== Alpha-ketoglutarate-supplemented glutamine-free versus regular medium: spent medium of human DIPG XVII H3K27M cells ==

DIPG XVII is a paediatric brainstem glioma line carrying the histone H3K27M mutation. Removing glutamine kills these cells, and adding alpha-ketoglutarate to glutamine-free medium rescues them, which suggests that glutamine matters mainly as a source of this TCA-cycle intermediate. Spent medium from rescued cells was compared with spent medium from cells in regular medium by GC-MS.

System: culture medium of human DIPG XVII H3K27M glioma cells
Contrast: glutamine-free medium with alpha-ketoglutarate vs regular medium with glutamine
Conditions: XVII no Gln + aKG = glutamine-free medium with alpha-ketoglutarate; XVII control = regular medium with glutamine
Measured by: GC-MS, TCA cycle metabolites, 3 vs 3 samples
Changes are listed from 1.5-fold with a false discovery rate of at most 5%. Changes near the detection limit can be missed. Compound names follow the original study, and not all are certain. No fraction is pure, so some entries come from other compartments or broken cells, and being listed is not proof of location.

Of 11 compounds tested, 3 were higher and 6 lower in “XVII no Gln + aKG” than in “XVII control”.

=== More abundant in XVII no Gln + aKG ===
Glutamic acid: 64x, 3/3 agree; 2-Hydroxyglutaric acid: 45x, 3/3 agree; Succinic acid: 5.8x, 3/3 agree.

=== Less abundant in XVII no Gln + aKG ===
Lactic acid: 6x, 3/3 agree; cis-Aconitic acid: 4.3x, 3/3 agree; Citric acid: 3.4x, 3/3 agree; Malic acid: 2.9x, 3/3 agree; Fumaric acid: 2.6x, 3/3 agree; Isocitric acid: 2x, 3/3 agree.

Glutamate rises strongly in the supplemented medium, which is consistent with the cells transaminating the supplied alpha-ketoglutarate and releasing the glutamate. 2-Hydroxyglutarate and succinate, both direct products of alpha-ketoglutarate, are also higher. Lactate, citrate, cis-aconitate, isocitrate, malate and fumarate are lower.